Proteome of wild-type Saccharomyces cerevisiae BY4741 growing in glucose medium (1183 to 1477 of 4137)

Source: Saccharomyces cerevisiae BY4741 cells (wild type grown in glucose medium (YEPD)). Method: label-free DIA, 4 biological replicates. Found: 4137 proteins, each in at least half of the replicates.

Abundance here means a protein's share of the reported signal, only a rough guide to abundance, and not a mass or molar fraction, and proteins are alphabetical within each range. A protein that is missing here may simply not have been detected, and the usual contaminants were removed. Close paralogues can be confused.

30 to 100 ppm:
Symbol	Name
AAP1	Alanine/arginine aminopeptidase
ABD1	mRNA cap guanine-N(7) methyltransferase
ACF2	Glucan endo-1,3-beta-D-glucosidase 2
ACL4	Assembly chaperone of RPL4
ACO2	Homocitrate dehydratase, mitochondrial
AIM17	Probable oxidoreductase AIM17
AIM7	Protein AIM7
AOS1	DNA damage tolerance protein RHC31
ARD1	N-terminal acetyltransferase A complex catalytic subunit ARD1
ARG1	Argininosuccinate synthase
ARL1	ADP-ribosylation factor-like protein 1
BDF1	Bromodomain-containing factor 1
BET3	Trafficking protein particle complex subunit BET3
BNI1	Protein BNI1
BNI5	Bud neck protein 5
BRO1	Vacuolar-sorting protein BRO1
BRR2	Pre-mRNA-splicing helicase BRR2
BUD21	U3 small nucleolar RNA-associated protein 16
BUG1	Binder of USO1 and GRH1 protein 1
CDC11	Cell division control protein 11
CDC31	Cell division control protein 31
CGI121	EKC/KEOPS complex subunit CGI121
CHS5	Chitin biosynthesis protein CHS5
CKB1	Casein kinase II subunit beta
CMS1	Protein CMS1
COX12	Cytochrome c oxidase subunit 12, mitochondrial
COX13	Cytochrome c oxidase subunit 13, mitochondrial
CTS1	Endochitinase
CUE4	CUE domain-containing protein CUE4
CYB5	Cytochrome b5
CYM1	Presequence protease, mitochondrial
DAP1	Damage response protein 1
DBP10	ATP-dependent RNA helicase DBP10
DBP9	ATP-dependent RNA helicase DBP9
DCP2	m7GpppN-mRNA hydrolase
DGK1	CTP-dependent diacylglycerol kinase 1
DIG1	Down-regulator of invasive growth 1
DJP1	DnaJ-like protein 1
DOG2	2-deoxyglucose-6-phosphate phosphatase 2
DOT6	Transcriptional regulatory protein DOT6
DPB4	DNA polymerase epsilon subunit D
DPL1	Sphingosine-1-phosphate lyase
DTD1	D-aminoacyl-tRNA deacylase
ECM16	Probable ATP-dependent RNA helicase DHR1
ECM19	Protein ECM19
EDC3	Enhancer of mRNA-decapping protein 3
EHT1	Medium-chain fatty acid ethyl ester synthase/esterase 2
ELO3	Fatty acid elongase 3
EMC5	ER membrane protein complex subunit 5
ERP1	Protein ERP1
ERV1	Mitochondrial FAD-linked sulfhydryl oxidase ERV1
ESF2	Pre-rRNA-processing protein ESF2
ETT1	Enhancer of translation termination 1
EXP1	ER export of PMA1 protein 1
FAR11	Factor arrest protein 11
FCF2	rRNA-processing protein FCF2
FMP16	Protein FMP16, mitochondrial
FMP41	Oxaloacetate tautomerase FMP41, mitochondrial
FTR1	Plasma membrane iron permease
FUS3	Mitogen-activated protein kinase FUS3
GAD1	Glutamate decarboxylase
GAS3	Probable 1,3-beta-glucanosyltransferase GAS3
GCD14	tRNA (adenine(58)-N(1))-methyltransferase catalytic subunit TRM61
GFD1	mRNA transport factor GFD1
GNA1	Glucosamine 6-phosphate N-acetyltransferase
GON7	EKC/KEOPS complex subunit GON7
GOR1	Glyoxylate reductase 1
GPI16	GPI transamidase component GPI16
GPN3	GPN-loop GTPase 3
GRE2	NADPH-dependent methylglyoxal reductase GRE2
GRX7	Monothiol glutaredoxin-7
GTS1	Protein GTS1
HCA4	ATP-dependent RNA helicase HCA4
HEM15	Ferrochelatase, mitochondrial
HEM3	Porphobilinogen deaminase
HIS6	1-(5-phosphoribosyl)-5-[(5-phosphoribosylamino)methylideneamino] imidazole-4-carboxamide isomerase
HIS7	Imidazole glycerol phosphate synthase hisHF
HOS3	Histone deacetylase HOS3
HRB1	Serine/arginine (SR)-type shuttling mRNA binding protein HRB1
HRK1	Serine/threonine-protein kinase HRK1
HRR25	Casein kinase I homolog HRR25
HSP150	Cell wall mannoprotein HSP150
HSP31	Glutathione-independent glyoxalase HSP31
HSP42	Heat shock protein 42
HTL1	High temperature lethal protein 1
IDP2	Isocitrate dehydrogenase [NADP] cytoplasmic
IES6	Chromatin-remodeling complex subunit IES6
IKI3	Elongator complex protein 1
IMG2	Large ribosomal subunit protein mL49
IMH1	Golgin IMH1
IMP3	U3 small nucleolar ribonucleoprotein protein IMP3
INM1	Inositol monophosphatase 1
IRC24	Benzil reductase ((S)-benzoin forming) IRC24
ISW1	ISWI chromatin-remodeling complex ATPase ISW1
JIP5	WD repeat-containing protein JIP5
KAP95	Importin subunit beta-1
KEL1	Kelch repeat-containing protein 1
KRE5	Killer toxin-resistance protein 5
KTR3	Probable mannosyltransferase KTR3
LCB1	Serine palmitoyltransferase 1
LSM12	Protein LSM12
LTP1	Low molecular weight phosphotyrosine protein phosphatase
MAK16	Protein MAK16
MAK5	ATP-dependent RNA helicase MAK5
MCD1	Sister chromatid cohesion protein 1
MDM20	N-terminal acetyltransferase B complex subunit MDM20
MDN1	Midasin
MEU1	S-methyl-5'-thioadenosine phosphorylase
MIC12	MICOS complex subunit MIC12
MIC19	MICOS complex subunit MIC19
MIC60	MICOS complex subunit MIC60
MLC2	Myosin light chain 2
MLS1	Malate synthase 1
MNN2	Alpha-1,2-mannosyltransferase MNN2
MNN5	Alpha-1,2-mannosyltransferase MNN5
MPM1	Mitochondrial peculiar membrane protein 1
MRN1	RNA-binding protein MRN1
MRPL19	Large ribosomal subunit protein uL11m
MRPL28	Large ribosomal subunit protein mL40
MRPL3	Large ribosomal subunit protein mL44
MRPL40	Large ribosomal subunit protein uL24m
MRPS35	Small ribosomal subunit protein mS45
MSC1	Meiotic sister chromatid recombination protein 1
MSS116	ATP-dependent RNA helicase MSS116, mitochondrial
MTF2	Mitochondrial translation factor 2
MTR4	ATP-dependent RNA helicase DOB1
MXR1	Peptide methionine sulfoxide reductase
NBP2	NAP1-binding protein 2
NDI1	Rotenone-insensitive NADH-ubiquinone oxidoreductase, mitochondrial
NFS1	Cysteine desulfurase, mitochondrial
NMA2	Nicotinamide/nicotinic acid mononucleotide adenylyltransferase 2
NMD3	60S ribosomal export protein NMD3
NMT1	Glycylpeptide N-tetradecanoyltransferase
NOC2	Nucleolar complex protein 2
NOP14	Nucleolar complex protein 14
NOP53	Ribosome biogenesis protein NOP53
NOT3	General negative regulator of transcription subunit 3
NOT5	General negative regulator of transcription subunit 5
NRD1	Protein NRD1
NUP145	Nucleoporin NUP145
NUP159	Nucleoporin NUP159
NUP53	Nucleoporin NUP53
OSH7	Oxysterol-binding protein homolog 7
OXP1	5-oxoprolinase
PAT1	Deadenylation-dependent mRNA-decapping factor PAT1
PCM1	Phosphoacetylglucosamine mutase
PCS60	Oxalate--CoA ligase
PDR17	Phosphatidylinositol transfer protein PDR17
PGA2	Processing of GAS1 and ALP protein 2
PHO13	4-nitrophenylphosphatase
PHO4	Phosphate system positive regulatory protein PHO4
PHO8	Repressible alkaline phosphatase
PHO85	Cyclin-dependent protein kinase PHO85
PIB2	Glutamine sensor PIB2
PIM1	Lon protease homolog, mitochondrial
PIN4	RNA-binding protein PIN4
POR2	Non-selective voltage-gated ion channel 2
PPH21/PPH22	Serine/threonine-protein phosphatase PP2A-1 catalytic subunit
PPN1	Endopolyphosphatase
PPT1	Serine/threonine-protein phosphatase T
PRS2	Ribose-phosphate pyrophosphokinase 2
PSD1	Phosphatidylserine decarboxylase proenzyme 1, mitochondrial
PTC7	Protein phosphatase 2C homolog 7, mitochondrial
PTH2	Peptidyl-tRNA hydrolase 2
PUF6	Pumilio homology domain family member 6
PUS4	tRNA pseudouridine synthase 4
PYC2	Pyruvate carboxylase 2
RAS1	Ras-like protein 1
RAS2	Ras-like protein 2
RCF2	Respiratory supercomplex factor 2, mitochondrial
RCK2	Serine/threonine-protein kinase RCK2
RCN2	Regulator of calcineurin 2
REB1	DNA-binding protein REB1
REX4	RNA exonuclease 4
RFA1	Replication factor A protein 1
RFC4	Replication factor C subunit 4
RIX7	Ribosome biogenesis ATPase RIX7
RNA15	mRNA 3'-end-processing protein RNA15
RNT1	Ribonuclease 3
ROK1	ATP-dependent RNA helicase ROK1
RPB5	DNA-directed RNA polymerases I, II, and III subunit RPABC1
RPC11	DNA-directed RNA polymerase III subunit RPC10
RPC82	DNA-directed RNA polymerase III subunit RPC3
RRP46	Exosome complex component RRP46
RRP7	Ribosomal RNA-processing protein 7
RRP8	25S rRNA (adenine(645)-N(1))-methyltransferase
RRP9	Ribosomal RNA-processing protein 9
RSC58	Chromatin structure-remodeling complex protein RSC58
RSC6	Chromatin structure-remodeling complex protein RSC6
RSM18	Small ribosomal subunit protein bS18m
RSP5	E3 ubiquitin-protein ligase RSP5
RTF1	RNA polymerase-associated protein RTF1
RTT103	Regulator of Ty1 transposition protein 103
RXT2	Transcriptional regulatory protein RXT2
SAP190	SIT4-associating protein SAP190
SBH2	Protein transport protein SBH2
SCO1	Protein SCO1, mitochondrial
SCP1	Transgelin
SDA1	Protein SDA1
SDC1	COMPASS component SDC1
SDH1	Succinate dehydrogenase [ubiquinone] flavoprotein subunit, mitochondrial
SDH2	Succinate dehydrogenase [ubiquinone] iron-sulfur subunit, mitochondrial
SDH3	Succinate dehydrogenase [ubiquinone] cytochrome b subunit, mitochondrial
SDH8	Succinate dehydrogenase assembly factor 4, mitochondrial
SEC16	COPII coat assembly protein SEC16
SEH1	Nucleoporin SEH1
SER3/SER33	D-3-phosphoglycerate dehydrogenase 1
SEY1	Protein SEY1
SFH5	Phosphatidylinositol transfer protein SFH5
SFT2	Protein transport protein SFT2
SHE10	Outer spore wall assembly protein SHE10
SIN3	Transcriptional regulatory protein SIN3
SLA2	Protein SLA2
SLC1	1-acyl-sn-glycerol-3-phosphate acyltransferase
SLM1	Phosphatidylinositol 4,5-bisphosphate-binding protein SLM1
SLU7	Pre-mRNA-splicing factor SLU7
SMC3	Structural maintenance of chromosomes protein 3
SMM1	tRNA-dihydrouridine(20) synthase [NAD(P)+]
SMY2	Protein SMY2
SNC2	Synaptobrevin homolog 2
SNX3	Sorting nexin-3
SOD2	Superoxide dismutase [Mn], mitochondrial
SOF1	Protein SOF1
SPT6	Transcription elongation factor SPT6
SPT8	SAGA complex subunit SPT8
SRP101	Signal recognition particle receptor subunit alpha homolog
SRP68	Signal recognition particle subunit SRP68
SSD1	Protein SSD1
SSE2	Heat shock protein homolog SSE2
STE50	Protein STE50
STF1	F(1)-ATPase inhibitor STF1, mitochondrial
SUN4	Probable secreted beta-glucosidase SUN4
SUR2	Sphingolipid C4-hydroxylase SUR2
SUS1	SAGA complex subunit SUS1
SXM1	Importin beta SMX1
TAF1	Transcription initiation factor TFIID subunit 1
TAF6	SAGA complex/transcription factor TFIID complex subunit TAF6
TAF9	SAGA complex/transcription factor TFIID complex subunit TAF9
TAN1	tRNA acetyltransferase TAN1
TAT1	Valine/tyrosine/tryptophan amino-acid permease 1
TFG1	Transcription initiation factor IIF subunit alpha
TFG2	Transcription initiation factor IIF subunit beta
TIP41	Type 2A phosphatase activator TIP41
TMA17	Translation machinery-associated protein 17
TOA2	Transcription initiation factor IIA subunit 2
TOH1	Probable circularly permuted 1,3-beta-glucanase YJL171C
TOP2	DNA topoisomerase 2
TPD3	Protein phosphatase PP2A regulatory subunit A
TPS1	Alpha,alpha-trehalose-phosphate synthase [UDP-forming] 56 kDa subunit
TPS3	Trehalose synthase complex regulatory subunit TPS3
TRM8	tRNA (guanine-N(7)-)-methyltransferase
TRM82	tRNA (guanine-N(7)-)-methyltransferase non-catalytic subunit TRM82
TRM9	tRNA (carboxymethyluridine(34)-5-O)-methyltransferase
TRP1	N-(5'-phosphoribosyl)anthranilate isomerase
TRP3	Multifunctional tryptophan biosynthesis protein
TSL1	Trehalose synthase complex regulatory subunit TSL1
TSR1	Ribosome biogenesis protein TSR1
TSR4	20S rRNA accumulation protein 4
TWF1	Twinfilin-1
TY2B-DR1	Transposon Ty2-DR1 Gag-Pol polyprotein
UBP1	Ubiquitin carboxyl-terminal hydrolase 1
UBX7	UBX domain-containing protein 7
UGA1	4-aminobutyrate aminotransferase
URE2	Transcriptional regulator URE2
USO1	Intracellular protein transport protein USO1
UTP11	U3 small nucleolar RNA-associated protein 11
UTP13	U3 small nucleolar RNA-associated protein 13
UTP15	U3 small nucleolar RNA-associated protein 15
UTP20	U3 small nucleolar RNA-associated protein 20
UTP30	Ribosome biogenesis protein UTP30
UTP7	U3 small nucleolar RNA-associated protein 7
UTP8	U3 small nucleolar RNA-associated protein 8
VBA4	Vacuolar basic amino acid transporter 4
VPS24	Vacuolar protein-sorting-associated protein 24
VPS74	Vacuolar protein sorting-associated protein 74
XRN1	5'-3' exoribonuclease 1
YBR085C-A	Uncharacterized protein YBR085C-A
YBR096W	Probable thioesterase YBR096W
YBT1	ATP-dependent bile acid permease
YER134C	Putative magnesium-dependent phosphatase YER134C
YET1	Endoplasmic reticulum transmembrane protein 1
YGK1	5'-deoxynucleotidase YGK1
YGR054W	Eukaryotic translation initiation factor 2A
YHR112C	Uncharacterized trans-sulfuration enzyme YHR112C
YHR127W	Uncharacterized protein YHR127W
YIR035C	Uncharacterized oxidoreductase YIR035C
YJL068C	S-formylglutathione hydrolase
YKL065W-A	Uncharacterized protein YKL065W-A
YKR018C	IML2-like protein YKR018C
YLR118C	Acyl-protein thioesterase 1
YOL098C	Uncharacterized protein YOL098C
YPL067C	Uncharacterized protein YPL067C
YPL107W	UPF0651 protein YPL107W, mitochondrial
YPT52	GTP-binding protein YPT52
ZRC1	Vacuolar zinc transporter ZRC1